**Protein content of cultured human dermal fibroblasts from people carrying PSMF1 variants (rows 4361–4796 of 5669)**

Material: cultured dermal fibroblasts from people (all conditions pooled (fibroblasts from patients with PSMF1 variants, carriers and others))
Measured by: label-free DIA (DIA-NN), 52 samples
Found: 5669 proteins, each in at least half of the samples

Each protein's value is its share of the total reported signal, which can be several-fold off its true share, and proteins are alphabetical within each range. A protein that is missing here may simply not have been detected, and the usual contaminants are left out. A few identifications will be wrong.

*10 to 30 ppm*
AAAS Aladin [Q9NRG9]
AARS2 Alanine--tRNA ligase, mitochondrial [Q5JTZ9]
ABHD4 (Lyso)-N-acylphosphatidylethanolamine lipase [Q8TB40]
ABHD5 1-acylglycerol-3-phosphate O-acyltransferase ABHD5 [Q8WTS1]
ABLIM3 Actin-binding LIM protein 3 [O94929]
ACAD11 Acyl-CoA dehydrogenase family member 11 [Q709F0]
ACE Angiotensin-converting enzyme [P12821]
ACOX2 Peroxisomal acyl-coenzyme A oxidase 2 [Q99424]
ACSF3 Malonate--CoA ligase ACSF3, mitochondrial [Q4G176]
ACSS1 Acetyl-coenzyme A synthetase 2-like, mitochondrial [Q9NUB1]
ACSS3 Acyl-CoA synthetase short-chain family member 3, mitochondrial [Q9H6R3]
ACVR1 Activin receptor type-1 [Q04771]
ADCY7 Adenylate cyclase type 7 [P51828]
ADCY9 Adenylate cyclase type 9 [O60503]
ADM Pro-adrenomedullin [P35318]
AGAP3 Arf-GAP with GTPase, ANK repeat and PH domain-containing protein 3 [Q96P47]
AKAP10 A-kinase anchor protein 10, mitochondrial [O43572]
AKAP13 A-kinase anchor protein 13 [Q12802]
AKTIP AKT-interacting protein [Q9H8T0]
ALG6 Dolichyl pyrophosphate Man9GlcNAc2 alpha-1,3-glucosyltransferase [Q9Y672]
ALKBH5 RNA demethylase ALKBH5 [Q6P6C2]
ANAPC1 Anaphase-promoting complex subunit 1 [Q9H1A4]
ANAPC5 Anaphase-promoting complex subunit 5 [Q9UJX4]
ANKMY2 Ankyrin repeat and MYND domain-containing protein 2 [Q8IV38]
ANKRD17 Ankyrin repeat domain-containing protein 17 [O75179]
ANKRD44 Serine/threonine-protein phosphatase 6 regulatory ankyrin repeat subunit B [Q8N8A2]
AP4S1 AP-4 complex subunit sigma-1 [Q9Y587]
APOBEC3F DNA dC->dU-editing enzyme APOBEC-3F [Q8IUX4]
AQR RNA helicase aquarius [O60306]
ARAF Serine/threonine-protein kinase A-Raf [P10398]
ARHGAP10 Rho GTPase-activating protein 10 [A1A4S6]
ARHGAP21 Rho GTPase-activating protein 21 [Q5T5U3]
ARHGAP29 Rho GTPase-activating protein 29 [Q52LW3]
ARHGEF12 Rho guanine nucleotide exchange factor 12 [Q9NZN5]
ARHGEF6 Rho guanine nucleotide exchange factor 6 [Q15052]
AS3MT Arsenite methyltransferase [Q9HBK9]
ATP6AP2 Renin receptor [O75787]
ATP8B1 Phospholipid-transporting ATPase IC [O43520]
ATP9A Probable phospholipid-transporting ATPase IIA [O75110]
ATR Serine/threonine-protein kinase ATR [Q13535]
ATRN Attractin [O75882]
BAD Bcl2-associated agonist of cell death [Q92934]
BAIAP2 BAR/IMD domain-containing adapter protein 2 [Q9UQB8]
BAIAP2L1 BAR/IMD domain-containing adapter protein 2-like 1 [Q9UHR4]
BBS2 BBSome complex member BBS2 [Q9BXC9]
BCL2L13 Bcl-2-like protein 13 [Q9BXK5]
BET1L BET1-like protein [Q9NYM9]
BHMT Betaine--homocysteine S-methyltransferase 1 [Q93088]
BLOC1S4 Biogenesis of lysosome-related organelles complex 1 subunit 4 [Q9NUP1]
BMP1 Bone morphogenetic protein 1 [P13497]
BMS1 Ribosome biogenesis protein BMS1 homolog [Q14692]
BRAP BRCA1-associated protein [Q7Z569]
BSCL2 Seipin [Q96G97]
BTD Biotinidase [P43251]
C11orf96 Uncharacterized protein C11orf96 [Q7Z7L8]
C11orf98 Uncharacterized protein C11orf98 [E9PRG8]
CALB2 Calretinin [P22676]
CALHM2 Calcium homeostasis modulator protein 2 [Q9HA72]
CC2D1B Coiled-coil and C2 domain-containing protein 1B [Q5T0F9]
CCDC127 Coiled-coil domain-containing protein 127 [Q96BQ5]
CCDC90B Coiled-coil domain-containing protein 90B, mitochondrial [Q9GZT6]
CCN5 CCN family member 5 [O76076]
CCPG1 Cell cycle progression protein 1 [Q9ULG6]
CD2BP2 CD2 antigen cytoplasmic tail-binding protein 2 [O95400]
CDC34 Ubiquitin-conjugating enzyme E2 R1 [P49427]
CDC42EP2 Cdc42 effector protein 2 [O14613]
CDK1 Cyclin-dependent kinase 1 [P06493]
CDK2 Cyclin-dependent kinase 2 [P24941]
CDKN2AIP CDKN2A-interacting protein [Q9NXV6]
CEBPB CCAAT/enhancer-binding protein beta [P17676]
CEMIP2 Cell surface hyaluronidase CEMIP2 [Q9UHN6]
CEP44 Centrosomal protein of 44 kDa [Q9C0F1]
CFD Complement factor D [P00746]
CHD1L Chromodomain-helicase-DNA-binding protein 1-like [Q86WJ1]
CHRAC1 Chromatin accessibility complex protein 1 [Q9NRG0]
CLU Clusterin [P10909]
CLUH Clustered mitochondria protein homolog [O75153]
CMTR1 Cap-specific mRNA (nucleoside-2'-O-)-methyltransferase 1 [Q8N1G2]
CNOT8 CCR4-NOT transcription complex subunit 8 [Q9UFF9]
CNTN1 Contactin-1 [Q12860]
COA3 Cytochrome c oxidase assembly factor 3 homolog, mitochondrial [Q9Y2R0]
COL2A1 Collagen alpha-1(II) chain [P02458]
COL4A1 Collagen alpha-1(IV) chain [P02462]
COL8A2 Collagen alpha-2(VIII) chain [P25067]
COX5A Cytochrome c oxidase subunit 5A, mitochondrial [P20674]
CPEB4/CPEB2 Cytoplasmic polyadenylation element-binding protein 4 [Q17RY0]
CPSF4 Cleavage and polyadenylation specificity factor subunit 4 [O95639]
CRLF3 Cytokine receptor-like factor 3 [Q8IUI8]
CRNKL1 Crooked neck-like protein 1 [Q9BZJ0]
CSTF2T Cleavage stimulation factor subunit 2 tau variant [Q9H0L4]
CTDNEP1 CTD nuclear envelope phosphatase 1 [O95476]
CTDP1 RNA polymerase II subunit A C-terminal domain phosphatase [Q9Y5B0]
CTR9 RNA polymerase-associated protein CTR9 homolog [Q6PD62]
CWC27 Spliceosome-associated protein CWC27 homolog [Q6UX04]
CXorf38 Uncharacterized protein CXorf38 [Q8TB03]
DAAM1 Disheveled-associated activator of morphogenesis 1 [Q9Y4D1]
DCAF1 DDB1- and CUL4-associated factor 1 [Q9Y4B6]
DCK Deoxycytidine kinase [P27707]
DDHD2 Triacylglycerol hydrolase DDHD2 [O94830]
DDX41 Probable ATP-dependent RNA helicase DDX41 [Q9UJV9]
DDX52 Probable ATP-dependent RNA helicase DDX52 [Q9Y2R4]
DDX54 ATP-dependent RNA helicase DDX54 [Q8TDD1]
DDX56 Probable ATP-dependent RNA helicase DDX56 [Q9NY93]
DGKQ Diacylglycerol kinase theta [P52824]
DHCR24 Delta(24)-sterol reductase [Q15392]
DHRSX Polyprenol dehydrogenase [Q8N5I4]
DHX32 Putative pre-mRNA-splicing factor ATP-dependent RNA helicase DHX32 [Q7L7V1]
DHX38 Pre-mRNA-splicing factor ATP-dependent RNA helicase PRP16 [Q92620]
DIP2C Disco-interacting protein 2 homolog C [Q9Y2E4]
DIS3L2 DIS3-like exonuclease 2 [Q8IYB7]
DNAJB12 DnaJ homolog subfamily B member 12 [Q9NXW2]
DNAJC16 DnaJ homolog subfamily C member 16 [Q9Y2G8]
DNMBP Dynamin-binding protein [Q6XZF7]
DNTTIP2 Deoxynucleotidyltransferase terminal-interacting protein 2 [Q5QJE6]
DOCK10 Dedicator of cytokinesis protein 10 [Q96BY6]
DUS3L tRNA-dihydrouridine(47) synthase [NAD(P)(+)]-like [Q96G46]
DVL2/DVL3 Segment polarity protein dishevelled homolog DVL-2 [O14641]
DYRK1A Dual specificity tyrosine-phosphorylation-regulated kinase 1A [Q13627]
EARS2 Nondiscriminating glutamyl-tRNA synthetase EARS2, mitochondrial [Q5JPH6]
ECE1 Endothelin-converting enzyme 1 [P42892]
EDEM3 ER degradation-enhancing alpha-mannosidase-like protein 3 [Q9BZQ6]
EIF1 Eukaryotic translation initiation factor 1 [P41567]
ELAC2 Zinc phosphodiesterase ELAC protein 2 [Q9BQ52]
ELOA Elongin-A [Q14241]
ELOVL5 Very long chain fatty acid elongase 5 [Q9NYP7]
ELP2 Elongator complex protein 2 [Q6IA86]
ELP3 Elongator complex protein 3 [Q9H9T3]
ENPP2 Autotaxin [Q13822]
ERCC1 DNA excision repair protein ERCC-1 [P07992]
EVI5L EVI5-like protein [Q96CN4]
EXD2 Exonuclease 3'-5' domain-containing protein 2 [Q9NVH0]
EXOG Nuclease EXOG, mitochondrial [Q9Y2C4]
EXOSC10 Exosome complex component 10 [Q01780]
EXOSC3 Exosome complex component RRP40 [Q9NQT5]
FAM136A Protein FAM136A [Q96C01]
FAM210B Protein FAM210B, mitochondrial [Q96KR6]
FAM8A1 Protein FAM8A1 [Q9UBU6]
FAR1 Fatty acyl-CoA reductase 1 [Q8WVX9]
FBXO30 F-box only protein 30 [Q8TB52]
FBXO4 F-box only protein 4 [Q9UKT5]
FLYWCH2 FLYWCH family member 2 [Q96CP2]
FMN2 Formin-2 [Q9NZ56]
FMNL3 Formin-like protein 3 [Q8IVF7]
FNDC1 Fibronectin type III domain-containing protein 1 [Q4ZHG4]
FST Follistatin [P19883]
FYN Tyrosine-protein kinase Fyn [P06241]
GABPA GA-binding protein alpha chain [Q06546]
GALNT7 N-acetylgalactosaminyltransferase 7 [Q86SF2]
GAN Gigaxonin [Q9H2C0]
GAP43 Neuromodulin [P17677]
GAS1 Growth arrest-specific protein 1 [P54826]
GATAD2B Transcriptional repressor p66-beta [Q8WXI9]
GDE1 Glycerophosphodiester phosphodiesterase 1 [Q9NZC3]
GGA1 ADP-ribosylation factor-binding protein GGA1 [Q9UJY5]
GGACT Gamma-glutamylaminecyclotransferase [Q9BVM4]
GGT7 Glutathione hydrolase 7 [Q9UJ14]
GLRX Glutaredoxin-1 [P35754]
GNA12 Guanine nucleotide-binding protein subunit alpha-12 [Q03113]
GNL3L Guanine nucleotide-binding protein-like 3-like protein [Q9NVN8]
GPKOW G-patch domain and KOW motifs-containing protein [Q92917]
GPR107 Protein GPR107 [Q5VW38]
GPR89A/GPR89B Golgi pH regulator A [B7ZAQ6]
GPSM1 G-protein-signaling modulator 1 [Q86YR5]
GPT2 Alanine aminotransferase 2 [Q8TD30]
GTF2H2/GTF2H2C General transcription factor IIH subunit 2 [Q13888]
GTF3C5 General transcription factor 3C polypeptide 5 [Q9Y5Q8]
HACL1 2-hydroxyacyl-CoA lyase 1 [Q9UJ83]
HAPLN3 Hyaluronan and proteoglycan link protein 3 [Q96S86]
HECTD3 E3 ubiquitin-protein ligase HECTD3 [Q5T447]
HEXIM1 Protein HEXIM1 [O94992]
HGSNAT Heparan-alpha-glucosaminide N-acetyltransferase [Q68CP4]
HMBS Porphobilinogen deaminase [P08397]
HOMER3 Homer protein homolog 3 [Q9NSC5]
HSDL1 Inactive hydroxysteroid dehydrogenase-like protein 1 [Q3SXM5]
HTRA3 Serine protease HTRA3 [P83110]
IDI1 Isopentenyl-diphosphate Delta-isomerase 1 [Q13907]
IFIT1 Antiviral innate immune response effector IFIT1 [P09914]
INPP4A Inositol polyphosphate-4-phosphatase type I A [Q96PE3]
IPO13 Importin-13 [O94829]
IRAG1 Inositol 1,4,5-triphosphate receptor associated 1 [Q9Y6F6]
IRF3 Interferon regulatory factor 3 [Q14653]
ISCA2 Iron-sulfur cluster assembly 2 homolog, mitochondrial [Q86U28]
ITGB3 Integrin beta-3 [P05106]
ITPR3 Inositol 1,4,5-trisphosphate-gated calcium channel ITPR3 [Q14573]
JAG1 Protein jagged-1 [P78504]
JAKMIP2 Janus kinase and microtubule-interacting protein 2 [Q96AA8]
JMJD6 Bifunctional arginine demethylase and lysyl-hydroxylase JMJD6 [Q6NYC1]
JMY Junction-mediating and -regulatory protein [Q8N9B5]
JPT2 Jupiter microtubule associated homolog 2 [Q9H910]
KCMF1 E3 ubiquitin-protein ligase KCMF1 [Q9P0J7]
KDM1A Lysine-specific histone demethylase 1A [O60341]
KIFAP3 Kinesin-associated protein 3 [Q92845]
LARS2 Leucine--tRNA ligase, mitochondrial [Q15031]
LETMD1 LETM1 domain-containing protein 1 [Q6P1Q0]
LLPH Protein LLP homolog [Q9BRT6]
LRRC14 Leucine-rich repeat-containing protein 14 [Q15048]
LTBP3 Latent-transforming growth factor beta-binding protein 3 [Q9NS15]
LUC7L3 Luc7-like protein 3 [O95232]
LYAR Cell growth-regulating nucleolar protein [Q9NX58]
LYZ Lysozyme C [P61626]
MAD1L1 Mitotic spindle assembly checkpoint protein MAD1 [Q9Y6D9]
MAD2L1 Mitotic spindle assembly checkpoint protein MAD2A [Q13257]
MAGED1 Melanoma-associated antigen D1 [Q9Y5V3]
MAGI1 Membrane-associated guanylate kinase, WW and PDZ domain-containing protein 1 [Q96QZ7]
MAK16 Protein MAK16 homolog [Q9BXY0]
MAN1A2 Mannosyl-oligosaccharide 1,2-alpha-mannosidase IB [O60476]
MAN1C1 Mannosyl-oligosaccharide 1,2-alpha-mannosidase IC [Q9NR34]
MAP2K7 Dual specificity mitogen-activated protein kinase kinase 7 [O14733]
MAP3K2 Mitogen-activated protein kinase kinase kinase 2 [Q9Y2U5]
MAPK8 Mitogen-activated protein kinase 8 [P45983]
MARK3 MAP/microtubule affinity-regulating kinase 3 [P27448]
MBOAT2 Membrane-bound glycerophospholipid O-acyltransferase 2 [Q6ZWT7]
MCCC2 Methylcrotonoyl-CoA carboxylase beta chain, mitochondrial [Q9HCC0]
MED24 Mediator of RNA polymerase II transcription subunit 24 [O75448]
MEGF6 Multiple epidermal growth factor-like domains protein 6 [O75095]
METRNL Meteorin-like protein [Q641Q3]
MFN1 Mitofusin-1 [Q8IWA4]
MGP Matrix Gla protein [P08493]
MICAL3 [F-actin]-monooxygenase MICAL3 [Q7RTP6]
MID1 E3 ubiquitin-protein ligase Midline-1 [O15344]
MINDY2 Ubiquitin carboxyl-terminal hydrolase MINDY-2 [Q8NBR6]
MIPEP Mitochondrial intermediate peptidase [Q99797]
MLST8 Target of rapamycin complex subunit LST8 [Q9BVC4]
MPG DNA-3-methyladenine glycosylase [P29372]
MPP1 55 kDa erythrocyte membrane protein [Q00013]
MRPL12 Large ribosomal subunit protein bL12m [P52815]
MRPL14 Large ribosomal subunit protein uL14m [Q6P1L8]
MRPL18 Large ribosomal subunit protein uL18m [Q9H0U6]
MRPL20 Large ribosomal subunit protein bL20m [Q9BYC9]
MRPL22 Large ribosomal subunit protein uL22m [Q9NWU5]
MRPL40 Large ribosomal subunit protein mL40 [Q9NQ50]
MRPS12 Small ribosomal subunit protein uS12m [O15235]
MRPS15 Small ribosomal subunit protein uS15m [P82914]
MRPS21 Small ribosomal subunit protein bS21m [P82921]
MRPS31 Small ribosomal subunit protein mS31 [Q92665]
MRPS35 Small ribosomal subunit protein mS35 [P82673]
MRPS6 Small ribosomal subunit protein bS6m [P82932]
MT-ND4 NADH-ubiquinone oxidoreductase chain 4 [P03905]
MTA1 Metastasis-associated protein MTA1 [Q13330]
MTARC2 Mitochondrial amidoxime reducing component 2 [Q969Z3]
MTCL1 Microtubule cross-linking factor 1 [Q9Y4B5]
MTM1 Myotubularin [Q13496]
MTMR10 Myotubularin-related protein 10 [Q9NXD2]
MTRR Methionine synthase reductase [Q9UBK8]
MYEF2 Myelin expression factor 2 [Q9P2K5]
MZT2B Mitotic-spindle organizing protein 2B [Q6NZ67]
NAA35 N-alpha-acetyltransferase 35, NatC auxiliary subunit [Q5VZE5]
NAAA N-acylethanolamine-hydrolyzing acid amidase [Q02083]
NCBP2 Nuclear cap-binding protein subunit 2 [P52298]
NCOA5 Nuclear receptor coactivator 5 [Q9HCD5]
NCOA7 Nuclear receptor coactivator 7 [Q8NI08]
NDEL1 Nuclear distribution protein nudE-like 1 [Q9GZM8]
NDST1 Bifunctional heparan sulfate N-deacetylase/N-sulfotransferase 1 [P52848]
NDUFAF7 Protein arginine methyltransferase NDUFAF7, mitochondrial [Q7L592]
NEK1 Serine/threonine-protein kinase Nek1 [Q96PY6]
NELFA Negative elongation factor A [Q9H3P2]
NELFB Negative elongation factor B [Q8WX92]
NFAT5 Nuclear factor of activated T-cells 5 [O94916]
NFATC4 Nuclear factor of activated T-cells, cytoplasmic 4 [Q14934]
NFKBIB NF-kappa-B inhibitor beta [Q15653]
NHERF1 Na(+)/H(+) exchange regulatory cofactor NHE-RF1 [O14745]
NKIRAS2 NF-kappa-B inhibitor-interacting Ras-like protein 2 [Q9NYR9]
NMRAL1 NmrA-like family domain-containing protein 1 [Q9HBL8]
NMRK1 Nicotinamide riboside kinase 1 [Q9NWW6]
NOTCH3 Neurogenic locus notch homolog protein 3 [Q9UM47]
NPNT Nephronectin [Q6UXI9]
NPR3 Atrial natriuretic peptide receptor 3 [P17342]
NSA2 Ribosome biogenesis protein NSA2 homolog [O95478]
NT5DC3 5'-nucleotidase domain-containing protein 3 [Q86UY8]
OBSL1 Obscurin-like protein 1 [O75147]
OSBPL1A Oxysterol-binding protein-related protein 1 [Q9BXW6]
OTUD7B OTU domain-containing protein 7B [Q6GQQ9]
P2RX4 P2X purinoceptor 4 [Q99571]
PALS1 Protein PALS1 [Q8N3R9]
PAMR1 Inactive serine protease PAMR1 [Q6UXH9]
PARN Poly(A)-specific ribonuclease PARN [O95453]
PBRM1 Protein polybromo-1 [Q86U86]
PCCB Propionyl-CoA carboxylase beta chain, mitochondrial [P05166]
PCNT Pericentrin [O95613]
PDE11A Dual 3',5'-cyclic-AMP and -GMP phosphodiesterase 11A [Q9HCR9]
PDGFRA Platelet-derived growth factor receptor alpha [P16234]
PDK1 [Pyruvate dehydrogenase (acetyl-transferring)] kinase isozyme 1, mitochondrial [Q15118]
PEX5 Peroxisomal targeting signal 1 receptor [P50542]
PGLYRP2 N-acetylmuramoyl-L-alanine amidase [Q96PD5]
PI16 Peptidase inhibitor 16 [Q6UXB8]
PI4KB Phosphatidylinositol 4-kinase beta [Q9UBF8]
PIK3C2A Phosphatidylinositol 4-phosphate 3-kinase C2 domain-containing subunit alpha [O00443]
PKP4 Plakophilin-4 [Q99569]
PLA2R1 Secretory phospholipase A2 receptor [Q13018]
PLCB4 1-phosphatidylinositol 4,5-bisphosphate phosphodiesterase beta-4 [Q15147]
PLEKHA1 Pleckstrin homology domain-containing family A member 1 [Q9HB21]
PLEKHA2 Pleckstrin homology domain-containing family A member 2 [Q9HB19]
PLTP Phospholipid transfer protein [P55058]
PNO1 RNA-binding protein PNO1 [Q9NRX1]
PPOX Protoporphyrinogen oxidase [P50336]
PPP1R12B Protein phosphatase 1 regulatory subunit 12B [O60237]
PPP4R3A Serine/threonine-protein phosphatase 4 regulatory subunit 3A [Q6IN85]
PPP6R1 Serine/threonine-protein phosphatase 6 regulatory subunit 1 [Q9UPN7]
PRKD2 Serine/threonine-protein kinase D2 [Q9BZL6]
PRPF38A Pre-mRNA-splicing factor 38A [Q8NAV1]
PRRC2B Protein PRRC2B [Q5JSZ5]
PRRX1 Paired mesoderm homeobox protein 1 [P54821]
PRTFDC1 Phosphoribosyltransferase domain-containing protein 1 [Q9NRG1]
PSMB10 Proteasome subunit beta type-10 [P40306]
PSME4 Proteasome activator complex subunit 4 [Q14997]
PTCD3 Small ribosomal subunit protein mS39 [Q96EY7]
PTGDS Prostaglandin-H2 D-isomerase [P41222]
PTPN13 Tyrosine-protein phosphatase non-receptor type 13 [Q12923]
PTRHD1 Putative peptidyl-tRNA hydrolase PTRHD1 [Q6GMV3]
PUS1 Pseudouridylate synthase 1 homolog [Q9Y606]
PWP2 Periodic tryptophan protein 2 homolog [Q15269]
PYCARD Apoptosis-associated speck-like protein containing a CARD [Q9ULZ3]
RAB30 Ras-related protein Rab-30 [Q15771]
RAB3D Ras-related protein Rab-3D [O95716]
RAPGEF6/RAPGEF2 Rap guanine nucleotide exchange factor 6 [Q8TEU7]
RASSF2 Ras association domain-containing protein 2 [P50749]
RAVER1 Ribonucleoprotein PTB-binding 1 [Q8IY67]
RBBP5 Retinoblastoma-binding protein 5 [Q15291]
RBM26 RNA-binding protein 26 [Q5T8P6]
RBPMS RNA-binding protein with multiple splicing [Q93062]
RDH13 Retinol dehydrogenase 13 [Q8NBN7]
RELL1 RELT-like protein 1 [Q8IUW5]
RFC4 Replication factor C subunit 4 [P35249]
RFLNA Refilin-A [Q6ZTI6]
RHBDD1 Rhomboid-related protein 4 [Q8TEB9]
RING1 E3 ubiquitin-protein ligase RING1 [Q06587]
RINT1 RAD50-interacting protein 1 [Q6NUQ1]
RNF123 E3 ubiquitin-protein ligase RNF123 [Q5XPI4]
RPA3 Replication protein A 14 kDa subunit [P35244]
RPP40 Ribonuclease P protein subunit p40 [O75818]
RPRD1A Regulation of nuclear pre-mRNA domain-containing protein 1A [Q96P16]
RPS6KC1 Ribosomal protein S6 kinase delta-1 [Q96S38]
RRP12 RRP12-like protein [Q5JTH9]
RRP15 RRP15-like protein [Q9Y3B9]
RSPRY1 RING finger and SPRY domain-containing protein 1 [Q96DX4]
S100A8 Protein S100-A8 [P05109]
S1PR2 Sphingosine 1-phosphate receptor 2 [O95136]
SAMD9L Sterile alpha motif domain-containing protein 9-like [Q8IVG5]
SAMTOR S-adenosylmethionine sensor upstream of mTORC1 [Q1RMZ1]
SAP30BP SAP30-binding protein [Q9UHR5]
SAT2 Thialysine N-epsilon-acetyltransferase [Q96F10]
SCAF4 SR-related and CTD-associated factor 4 [O95104]
SEC11C Signal peptidase complex catalytic subunit SEC11C [Q9BY50]
SEC22A Vesicle-trafficking protein SEC22a [Q96IW7]
SEC23B Protein transport protein Sec23B [Q15437]
SELENOM Selenoprotein M [Q8WWX9]
SEMA3B Semaphorin-3B [Q13214]
SENP3 Sentrin-specific protease 3 [Q9H4L4]
SEPHS2 Selenide, water dikinase 2 [Q99611]
SERINC3 Serine incorporator 3 [Q13530]
SESTD1 SEC14 domain and spectrin repeat-containing protein 1 [Q86VW0]
SH3BP2 SH3 domain-binding protein 2 [P78314]
SHPK Sedoheptulokinase [Q9UHJ6]
SLC20A2 Sodium-dependent phosphate transporter 2 [Q08357]
SLC25A51 Mitochondrial nicotinamide adenine dinucleotide transporter SLC25A51 [Q9H1U9]
SLC39A6 Zinc transporter ZIP6 [Q13433]
SLC67A1 Solute carrier family 67 member A1 [Q96BI1]
SLTM SAFB-like transcription modulator [Q9NWH9]
SMAP Small acidic protein [O00193]
SMARCA1 SWI/SNF-related matrix-associated actin-dependent regulator of chromatin subfamily A member 1 [P28370]
SMDT1 Essential MCU regulator, mitochondrial [Q9H4I9]
SMG9 Nonsense-mediated mRNA decay factor SMG9 [Q9H0W8]
SMYD3 Histone-lysine N-methyltransferase SMYD3 [Q9H7B4]
SNTA1 Alpha-1-syntrophin [Q13424]
SNX30 Sorting nexin-30 [Q5VWJ9]
SORCS2 VPS10 domain-containing receptor SorCS2 [Q96PQ0]
SOS1 Son of sevenless homolog 1 [Q07889]
SPECC1 Cytospin-B [Q5M775]
SPRYD3 SPRY domain-containing protein 3 [Q8NCJ5]
SRPK2 SRSF protein kinase 2 [P78362]
SSU72 RNA polymerase II subunit A C-terminal domain phosphatase SSU72 [Q9NP77]
STARD13 StAR-related lipid transfer protein 13 [Q9Y3M8]
STARD5 StAR-related lipid transfer protein 5 [Q9NSY2]
STEAP2 Metalloreductase STEAP2 [Q8NFT2]
STK11IP Serine/threonine-protein kinase 11-interacting protein [Q8N1F8]
STON1 Stonin-1 [Q9Y6Q2]
SULF1 Extracellular sulfatase Sulf-1 [Q8IWU6]
SYDE1 Rho GTPase-activating protein SYDE1 [Q6ZW31]
SYTL2 Synaptotagmin-like protein 2 [Q9HCH5]
TATDN3 Deoxyribonuclease TATDN3 [Q17R31]
TBC1D10B TBC1 domain family member 10B [Q4KMP7]
TBRG4 FAST kinase domain-containing protein 4 [Q969Z0]
TCF25 Ribosome quality control complex subunit TCF25 [Q9BQ70]
TEX10 Testis-expressed protein 10 [Q9NXF1]
TGFB3 Transforming growth factor beta-3 proprotein [P10600]
THADA tRNA (32-2'-O)-methyltransferase regulator THADA [Q6YHU6]
THBS3 Thrombospondin-3 [P49746]
THOC1 THO complex subunit 1 [Q96FV9]
THOC6 THO complex subunit 6 [Q86W42]
TLR3 Toll-like receptor 3 [O15455]
TMED8 Protein TMED8 [Q6PL24]
TMEM120A Transmembrane protein 120A [Q9BXJ8]
TMUB2 Transmembrane and ubiquitin-like domain-containing protein 2 [Q71RG4]
TNIP1 TNFAIP3-interacting protein 1 [Q15025]
TPRG1L Tumor protein p63-regulated gene 1-like protein [Q5T0D9]
TRAPPC10 Trafficking protein particle complex subunit 10 [P48553]
TRAPPC2/TRAPPC2B Trafficking protein particle complex subunit 2 [P0DI81]
TRIM47 E3 ubiquitin-protein ligase TRIM47 [Q96LD4]
TRMT2A tRNA (uracil-5-)-methyltransferase homolog A [Q8IZ69]
TSC1 Hamartin [Q92574]
TSR1 Pre-rRNA-processing protein TSR1 homolog [Q2NL82]
TTC27 Tetratricopeptide repeat protein 27 [Q6P3X3]
TTC5 Tetratricopeptide repeat protein 5 [Q8N0Z6]
TUBGCP4 Gamma-tubulin complex component 4 [Q9UGJ1]
TXN2 Thioredoxin, mitochondrial [Q99757]
UBR2 E3 ubiquitin-protein ligase UBR2 [Q8IWV8]
UCK2 Uridine-cytidine kinase 2 [Q9BZX2]
UGCG Ceramide glucosyltransferase [Q16739]
UPF3B Regulator of nonsense transcripts 3B [Q9BZI7]
URI1 Unconventional prefoldin RPB5 interactor 1 [O94763]
USP11 Ubiquitin carboxyl-terminal hydrolase 11 [P51784]
USP48 Ubiquitin carboxyl-terminal hydrolase 48 [Q86UV5]
UTP14A U3 small nucleolar RNA-associated protein 14 homolog A [Q9BVJ6]
UVRAG UV radiation resistance-associated gene protein [Q9P2Y5]
UXS1 UDP-glucuronic acid decarboxylase 1 [Q8NBZ7]
VANGL1 Vang-like protein 1 [Q8TAA9]
VCAM1 Vascular cell adhesion protein 1 [P19320]
VIRMA Protein virilizer homolog [Q69YN4]
VWA5A von Willebrand factor A domain-containing protein 5A [O00534]
WASHC2C WASH complex subunit 2C [Q9Y4E1]
WDR3 WD repeat-containing protein 3 [Q9UNX4]
WRNIP1 ATPase WRNIP1 [Q96S55]
WTAP Pre-mRNA-splicing regulator WTAP [Q15007]
XPNPEP2 Xaa-Pro aminopeptidase 2 [O43895]
XPO5 Exportin-5 [Q9HAV4]
XYLB Xylulose kinase [O75191]
YTHDF2 YTH domain-containing family protein 2 [Q9Y5A9]
YY1 Transcriptional repressor protein YY1 [P25490]
ZBTB20 Zinc finger and BTB domain-containing protein 20 [Q9HC78]
ZC3HC1 Zinc finger C3HC-type protein 1 [Q86WB0]
ZFC3H1 Zinc finger C3H1 domain-containing protein [O60293]
ZFP36L2 mRNA decay activator protein ZFP36L2 [P47974]
ZFYVE16 Zinc finger FYVE domain-containing protein 16 [Q7Z3T8]
ZNF326 DBIRD complex subunit ZNF326 [Q5BKZ1]
ZNF638 Zinc finger protein 638 [Q14966]
ZNG1B/ZNG1A Zinc-regulated GTPase metalloprotein activator 1B [Q8IUF1]